Title: bla FRAS1-related extracellular matrix 2a in Danio rerio

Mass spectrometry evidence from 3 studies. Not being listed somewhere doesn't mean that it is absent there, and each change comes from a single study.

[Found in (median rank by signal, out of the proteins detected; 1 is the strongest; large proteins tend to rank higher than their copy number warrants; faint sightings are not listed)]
larva | #1300 of 6000 (1 study)
liver | #2100 of 5200 (1 study)
embryo | #3200 of 7700 (1 study)